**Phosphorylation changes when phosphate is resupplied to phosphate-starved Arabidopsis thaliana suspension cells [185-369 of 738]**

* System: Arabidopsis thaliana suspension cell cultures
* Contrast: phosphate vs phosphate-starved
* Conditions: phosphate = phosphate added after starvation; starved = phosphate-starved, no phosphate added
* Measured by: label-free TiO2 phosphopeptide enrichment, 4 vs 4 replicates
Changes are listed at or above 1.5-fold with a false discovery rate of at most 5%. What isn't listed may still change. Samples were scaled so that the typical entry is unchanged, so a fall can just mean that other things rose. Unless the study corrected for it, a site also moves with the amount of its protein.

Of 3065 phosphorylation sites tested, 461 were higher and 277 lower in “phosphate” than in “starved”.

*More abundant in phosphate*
id,site,accession,name,fold_change,replicates_agreeing
IQD14,S211,Q8LPG9,Protein IQ-DOMAIN 14,12-fold,4/4
At3g02200,S407,AT3G02200,Proteasome component (PCI) domain protein,12-fold,3/3
PVA22,T138,B9DHD7,Vesicle-associated protein 2-2,12-fold,4/4
At4g37210,S492,AT4G37210,Tetratricopeptide repeat (TPR)-like superfamily protein,12-fold,4/4
SRK2B,S154,Q9C958,Serine/threonine-protein kinase SRK2B,12-fold,4/4
At3g15450,S218,AT3G15450,aluminum induced protein with YGL and LRDR motifs,12-fold,4/4
At1g76810,S41,AT1G76810,eukaryotic translation initiation factor 2 (eIF-2) family protein,12-fold,4/4
PIP5K8,S282 and/or S288,Q8RY89,Phosphatidylinositol 4-phosphate 5-kinase 8,12-fold,3/3
At2g21500,S105 and/or S108,AT2G21500,RING/U-box superfamily protein,11-fold,4/4
CPK6,S536 and/or S540,Q38872,Calcium-dependent protein kinase 6,11-fold,4/4
At1g66680,S45 and/or S47,AT1G66680,S-adenosyl-L-methionine-dependent methyltransferases superfamily protein,11-fold,4/4
PCK1,T66,Q9T074,Phosphoenolpyruvate carboxykinase (ATP) 1,11-fold,4/4
AT5G50640.1,S49 and/or S52,AT5G50640.1,CBS/octicosapeptide/phox/Bemp1 domain protein,11-fold,3/3
At2g47970,S104,O82264,NPL4-like protein 2,11-fold,4/4
At5g38640,S212,AT5G38640,NagB/RpiA/CoA transferase-like superfamily protein,11-fold,4/4
At5g38640,S220,AT5G38640,NagB/RpiA/CoA transferase-like superfamily protein,11-fold,4/4
CINV1,S46,Q9LQF2,Alkaline/neutral invertase CINV1,11-fold,4/4
At4g37210,S491,AT4G37210,Tetratricopeptide repeat (TPR)-like superfamily protein,11-fold,4/4
At1g15280,S396,AT1G15280,CASC3/Barentsz eIF4AIII binding protein,11-fold,4/4
IAR4,S296,Q8H1Y0,"Pyruvate dehydrogenase E1 component subunit alpha-2, mitochondrial",11-fold,3/3
PAF1,S96,P34066,Proteasome subunit alpha type-1-A,11-fold,3/3
PAF1,S92,P34066,Proteasome subunit alpha type-1-A,11-fold,3/3
At4g01990,S46 and/or S47,Q93WC5,"Pentatricopeptide repeat-containing protein At4g01990, mitochondrial",11-fold,3/3
At1g35220,S238,AT1G35220,FAM91 carboxy-terminus protein,10-fold,4/4
AT3G05090.3,T187,AT3G05090.3,Transducin/WD40 repeat-like superfamily protein,10-fold,4/4
At2g10950,S306,AT2G10950,BSD domain-containing protein,10-fold,4/4
STY46,S165,F4JTP5,Serine/threonine-protein kinase STY46,10-fold,3/3
PIP2-7,S276,P93004,Aquaporin PIP2-7,10-fold,3/3
SKIP,S233,O80653,SNW/SKI-interacting protein,9.8-fold,3/3
PECT1,S206,Q9ZVI9,Ethanolamine-phosphate cytidylyltransferase,9.7-fold,4/4
ACBP4,T493,Q9MA55,Acyl-CoA-binding domain-containing protein 4,9.7-fold,4/4
PUX13,S287,Q9C5G7,Plant UBX domain-containing protein 13,9.5-fold,4/4
AT5G35430.1,S228,AT5G35430.1,Tetratricopeptide repeat (TPR)-like superfamily protein,9.3-fold,4/4
DPBF3,S13 and/or S15,Q9LES3,ABSCISIC ACID-INSENSITIVE 5-like protein 2,9.1-fold,4/4
XRN2,S456,Q9FQ02,5'-3' exoribonuclease 2,9.1-fold,4/4
MPK15,S241,Q9C9U4,Mitogen-activated protein kinase 15,9-fold,4/4
At3g60380,S386,AT3G60380,cotton fiber protein,8.9-fold,2/2
At3g05130,S40,AT3G05130,paramyosin-like protein,8.9-fold,4/4
At3g25150,T202,AT3G25150,Nuclear transport factor 2 (NTF2) family protein with RNA binding (RRM-RBD-RNP motifs) domain-containing protein,8.9-fold,2/2
AT4G00930.4,S188,AT4G00930.4,COP1-interacting protein 4.1,8.8-fold,4/4
At4g02010,S354 and/or S358,AT4G02010,Protein kinase superfamily protein,8.8-fold,4/4
At1g27690,S24 and/or S26,AT1G27690,lipase%2C putative (DUF620),8.7-fold,2/2
AT1G78880.1,S171,AT1G78880.1,Ubiquitin-specific protease family C19-related protein,8.6-fold,4/4
TMK1,S514,P43298,Receptor protein kinase TMK1,8.5-fold,4/4
AT1G45688.2,S79,AT1G45688.2,transmembrane protein,8.5-fold,4/4
RPN3B,S16,Q9LQR8,26S proteasome non-ATPase regulatory subunit 3 homolog B,8.5-fold,4/4
At5g19420,S822 and/or S828,AT5G19420,Regulator of chromosome condensation (RCC1) family with FYVE zinc finger domain-containing protein,8.4-fold,4/4
At5g24010,S469,Q9FLW0,Probable receptor-like protein kinase At5g24010,8.3-fold,4/4
CPK5,S548,Q38871,Calcium-dependent protein kinase 5,8.2-fold,4/4
PUX13,S289,Q9C5G7,Plant UBX domain-containing protein 13,8.2-fold,4/4
TUBA6,T340,P29511,Tubulin alpha-6 chain,8.2-fold,2/2
AVT1C,S87,F4IUW3,Amino acid transporter AVT1C,8.2-fold,4/4
AT3G08670.1,T301,AT3G08670.1,serine/arginine repetitive matrix-like protein,8.2-fold,3/3
VCR,S815,Q9LTT9,Varicose-related protein,8.2-fold,4/4
VCS,S712 and/or S713,Q9LTT8,Enhancer of mRNA-decapping protein 4,8.2-fold,4/4
At3g05130,S37 and/or S41,AT3G05130,paramyosin-like protein,8.1-fold,4/4
RBR1,S675,Q9LKZ3,Retinoblastoma-related protein 1,7.9-fold,3/3
RPN3B,T14,Q9LQR8,26S proteasome non-ATPase regulatory subunit 3 homolog B,7.9-fold,4/4
THE1,S491,Q9LK35,Receptor-like protein kinase THESEUS 1,7.8-fold,4/4
AVT1C,S88,F4IUW3,Amino acid transporter AVT1C,7.8-fold,4/4
At5g05010,S187,Q93Y22,Coatomer subunit delta,7.8-fold,4/4
CAMTA5,S324,O23463,Calmodulin-binding transcription activator 5,7.7-fold,4/4
PBL27,S407,Q1PDV6,Serine/threonine-protein kinase PBL27,7.7-fold,2/2
PBL27,S392,Q1PDV6,Serine/threonine-protein kinase PBL27,7.7-fold,2/2
AT1G17210.1,S762 and/or S767,AT1G17210.1,IAP-like protein 1,7.7-fold,4/4
At5g62550,S103,AT5G62550,microtubule-associated futsch-like protein,7.6-fold,4/4
IRE,S559,Q9LE81,Probable serine/threonine protein kinase IRE,7.6-fold,2/2
At1g15280,S397,AT1G15280,CASC3/Barentsz eIF4AIII binding protein,7.6-fold,4/4
DEGP7,S552,Q8RY22,Protease Do-like 7,7.5-fold,2/2
At1g15280,S393,AT1G15280,CASC3/Barentsz eIF4AIII binding protein,7.5-fold,4/4

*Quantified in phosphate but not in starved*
gene_name,residue,accession,description,replicates_detected
AGD3,S351,Q5W7F2,ADP-ribosylation factor GTPase-activating protein AGD3,4/4
AGD3,S347,Q5W7F2,ADP-ribosylation factor GTPase-activating protein AGD3,4/4
At2g39795,S75,Q8W487,"Uncharacterized protein At2g39795, mitochondrial",4/4
At4g01290,S73 and/or S77,AT4G01290,chorismate synthase,4/4
CPK6,T532,Q38872,Calcium-dependent protein kinase 6,4/4
At3g15450,S226,AT3G15450,aluminum induced protein with YGL and LRDR motifs,4/4
PS1,S51,B7SY83,FHA domain-containing protein PS1,4/4
HDT1,T226,Q9FVE6,Histone deacetylase HDT1,4/4
At4g39320,S37,AT4G39320,microtubule-associated protein-like protein,4/4
RHON1,S400,Q94K75,"Rho-N domain-containing protein 1, chloroplastic",4/4
VLN3,T767,O81645,Villin-3,4/4
PXC1,S307,Q9SJQ1,Leucine-rich repeat receptor-like protein kinase PXC1,4/4
PECT1,S199,Q9ZVI9,Ethanolamine-phosphate cytidylyltransferase,4/4
PS1,S54,B7SY83,FHA domain-containing protein PS1,4/4
CAMTA5,T305,O23463,Calmodulin-binding transcription activator 5,4/4
RPS12A,S94,Q9S9P1,Small ribosomal subunit protein eS12z,4/4
MYB3R1,S542,Q9S7G7,Transcription factor MYB3R-1,4/4
ALA2,S1078,P98205,Phospholipid-transporting ATPase 2,4/4
CKL11,S373,Q39050,Casein kinase 1-like protein 11,4/4
SDC,S7 and/or T10,Q9MA74,Serine decarboxylase,4/4
UBP8,S263 and/or S265,Q9C585,Ubiquitin carboxyl-terminal hydrolase 8,4/4
DCAF1,T1239,Q9M086,DDB1- and CUL4-associated factor homolog 1,4/4
At4g15545,S240 and/or S242,Q93W28,Uncharacterized protein At4g15545,4/4
MYB3R1,S545,Q9S7G7,Transcription factor MYB3R-1,4/4
At2g44830,S202 and/or S206,AT2G44830,Protein kinase superfamily protein,4/4
CKB3,S13 and/or S14,O81275,Casein kinase II subunit beta-3,4/4
AT3G61820.1,S270 and/or S273,AT3G61820.1,Eukaryotic aspartyl protease family protein,4/4
PLL1,S61 and/or S65,O82302,Protein phosphatase 2C 29,4/4
CKB3,S6 and/or S16,O81275,Casein kinase II subunit beta-3,4/4
AT5G47950.1,S240 and/or S243,AT5G47950.1,HXXXD-type acyl-transferase family protein,4/4
ATL6,T379 and/or S380,Q8RXX9,E3 ubiquitin-protein ligase ATL6,4/4
At4g03620,S8,AT4G03620,myosin heavy chain-like protein,4/4
BBR,S211 and/or S214,Q9LT17,E3 ubiquitin ligase BIG BROTHER-related,4/4
ALA2,S1092,P98205,Phospholipid-transporting ATPase 2,4/4
CDC5,T407 and/or T413,P92948,Cell division cycle 5-like protein,4/4
VCR,S1139 and/or S1142,Q9LTT9,Varicose-related protein,4/4
TPS8,S564 and/or S568,Q0WUI9,"Probable alpha,alpha-trehalose-phosphate synthase [UDP-forming] 8",4/4
AT3G17750.1,S661 and/or S664,AT3G17750.1,Protein kinase superfamily protein,4/4
AVT1C,S92,F4IUW3,Amino acid transporter AVT1C,4/4
PLL1,Y124,O82302,Protein phosphatase 2C 29,4/4
At4g35110,S47 and/or S51,AT4G35110,phospholipase-like protein (PEARLI 4) family protein,4/4
PECT1,T201,Q9ZVI9,Ethanolamine-phosphate cytidylyltransferase,4/4
EML1,S90,Q9C7C4,Protein EMSY-LIKE 1,4/4
PLL4,S140 and/or S147,Q9ZV25,Probable protein phosphatase 2C 23,4/4
NUP35,S15,O04326,Nuclear pore complex protein NUP35,4/4

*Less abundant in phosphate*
symbol,site,accession,name,fold_change,replicates_agreeing
UPF2,S971,F4IUX6,Regulator of nonsense transcripts UPF2,5.9-fold,4/4
At2g15860,S90 and/or S93,AT2G15860,BAT2 domain protein,5.9-fold,4/4
UPF2,S969 and/or S985,F4IUX6,Regulator of nonsense transcripts UPF2,5.8-fold,4/4
OSCA1,S760 and/or S761,Q9XEA1,Hyperosmolality-gated Ca2+ permeable channel 1.1,5.8-fold,3/3
At3g23900,S659,AT3G23900,RNA recognition motif (RRM)-containing protein,5.7-fold,4/4
SPS2,S713,Q9FY54,Probable sucrose-phosphate synthase 2,5.7-fold,4/4
GC6,S911,B0F9L4,Golgin candidate 6,5.7-fold,3/3
AT5G51150.1,S15,AT5G51150.1,Mitochondrial import inner membrane translocase subunit Tim17/Tim22/Tim23 family protein,5.6-fold,2/2
At3g52240,T319 and/or S321,AT3G52240,transcriptional regulator ATRX,5.6-fold,2/2
AT5G50350.1,S223 and/or S225,AT5G50350.1,hypothetical protein,5.6-fold,2/2
SC35,S296,Q9FMG4,Serine/arginine-rich splicing factor SC35,5.5-fold,3/3
PLPZETA2,S634,Q9M9W8,Phospholipase D zeta 2,5.5-fold,4/4
CRWN3,S813,Q9CA42,Protein CROWDED NUCLEI 3,5.4-fold,4/4
ATG18H,S276,Q8H1Q5,Autophagy-related protein 18h,5.4-fold,3/3
At2g29210,S393,AT2G29210,splicing factor PWI domain-containing protein,5.4-fold,4/4
At2g29210,S391,AT2G29210,splicing factor PWI domain-containing protein,5.4-fold,4/4
RH40,Y1014,Q9SQV1,DEAD-box ATP-dependent RNA helicase 40,5.3-fold,3/3
At3g06170,S310,AT3G06170,Serinc-domain containing serine and sphingolipid biosynthesis protein,5.3-fold,4/4
BAG7,S272 and/or S273,Q9LVA0,BAG family molecular chaperone regulator 7,5.3-fold,4/4
At5g28040,S11,F4K5T4,Probable transcription factor At5g28040,5.2-fold,4/4
LIG4,S1058,Q9LL84,DNA ligase 4,5.2-fold,2/2
At3g59110,S114 and/or S115 and/or S119,AT3G59110,Protein kinase superfamily protein,5.2-fold,3/3
SC35,S220,Q9FMG4,Serine/arginine-rich splicing factor SC35,5.2-fold,2/2
At2g29210,S531 and/or T533,AT2G29210,splicing factor PWI domain-containing protein,5.1-fold,2/2
SPS1,S710,Q94BT0,Sucrose-phosphate synthase 1,5.1-fold,3/3
CYP95,S643 and/or S645,Q8RWY7,Peptidyl-prolyl cis-trans isomerase CYP95,5.1-fold,4/4
SR45,S289,Q9SEE9,Serine/arginine-rich splicing factor SR45,5-fold,4/4
SR30,S221,Q9XFR5,Serine/arginine-rich splicing factor SR30,5-fold,2/2
IQD32,S80,Q9FXI5,Protein IQ-DOMAIN 32,5-fold,4/4
CLPX1,S562,Q9FK07,"CLP protease regulatory subunit CLPX1, mitochondrial",5-fold,4/4
ML5,S384 and/or S390,Q8VWF5,Protein MEI2-like 5,4.9-fold,4/4
At3g23900,S661,AT3G23900,RNA recognition motif (RRM)-containing protein,4.9-fold,4/4
At2g42690,S180,Q9SJI7,Phospholipase A1-IIdelta,4.9-fold,4/4
AT1G50260.2,S511,AT1G50260.2,N-terminal-transmembrane-C2 domain type 5.1,4.8-fold,2/2
At5g49400,S146,AT5G49400,zinc knuckle (CCHC-type) family protein,4.8-fold,3/3
At5g57000,S111,AT5G57000,DEAD-box ATP-dependent RNA helicase,4.8-fold,3/3
SPS1,S700,Q94BT0,Sucrose-phosphate synthase 1,4.7-fold,2/2
KING1,S19,Q8LBB2,SNF1-related protein kinase regulatory subunit gamma-1,4.7-fold,4/4
At3g19740,S307 and/or S309,AT3G19740,P-loop containing nucleoside triphosphate hydrolases superfamily protein,4.7-fold,2/2
At2g42690,T174,Q9SJI7,Phospholipase A1-IIdelta,4.6-fold,4/4
CYP95,S546,Q8RWY7,Peptidyl-prolyl cis-trans isomerase CYP95,4.6-fold,2/2
IQD29,S469 and/or S470,A0A1P8B0B7,Protein IQ-DOMAIN 29,4.5-fold,2/2
At1g73460,S431,AT1G73460,Protein kinase superfamily protein,4.4-fold,4/4
UGT80A2,S88 and/or S89,Q9M8Z7,Sterol 3-beta-glucosyltransferase UGT80A2,4.4-fold,4/4
OSCA1,T750,Q9XEA1,Hyperosmolality-gated Ca2+ permeable channel 1.1,4.4-fold,3/3
At3g06170,S301,AT3G06170,Serinc-domain containing serine and sphingolipid biosynthesis protein,4.3-fold,3/3
BSL2,T136,Q9SJF0,Serine/threonine-protein phosphatase BSL2,4.3-fold,3/3
AT3G22810.2,S101 and/or S107,AT3G22810.2,auxin canalization protein (DUF828),4.3-fold,2/2
At5g16210,T1125 and/or S1140,AT5G16210,HEAT repeat-containing protein,4.3-fold,3/3
At4g22670,S89,Q93YR3,FAM10 family protein At4g22670,4.2-fold,4/4
IP5P1,S187 and/or S191,Q84MA2,Type I inositol polyphosphate 5-phosphatase 1,4.1-fold,3/3
TOM2A,S196,Q9C5W7,Tobamovirus multiplication protein 2A,4.1-fold,3/3
RS41,Y278,P92966,Serine/arginine-rich splicing factor RS41,4-fold,3/3
SPS1,S684,Q94BT0,Sucrose-phosphate synthase 1,4-fold,4/4
CRWN3,S807,Q9CA42,Protein CROWDED NUCLEI 3,4-fold,4/4
At1g47970,S187,AT1G47970,nucleolin,4-fold,4/4
VLN2,S836,O81644,Villin-2,4-fold,2/2
At5g23890,S264,AT5G23890,GPI-anchored adhesin-like protein,4-fold,2/2
At1g47970,S140,AT1G47970,nucleolin,3.9-fold,3/3
SD22,S790 and/or S796,Q39203,G-type lectin S-receptor-like serine/threonine-protein kinase SD2-2,3.9-fold,3/3
AT1G45688.2,S52,AT1G45688.2,transmembrane protein,3.9-fold,4/4
At4g27120,S77 and/or S79,Q94C53,DDRGK domain-containing protein 1,3.9-fold,4/4
AT5G16260.1,T165,AT5G16260.1,RNA binding (RRM/RBD/RNP motifs) family protein,3.9-fold,2/2
CDC27B,S743,Q8LGU6,Cell division cycle protein 27 homolog B,3.8-fold,3/3
At3g23900,S841,AT3G23900,RNA recognition motif (RRM)-containing protein,3.8-fold,4/4
APUM5,S177 and/or S178,Q9LJX4,Pumilio homolog 5,3.7-fold,2/2
EPSIN2,S282,Q67YI9,Clathrin interactor EPSIN 2,3.7-fold,4/4
SPS1,T117 and/or S125,Q94BT0,Sucrose-phosphate synthase 1,3.7-fold,4/4
SPS1,S722,Q94BT0,Sucrose-phosphate synthase 1,3.7-fold,2/2
At5g28040,S14,F4K5T4,Probable transcription factor At5g28040,3.6-fold,4/4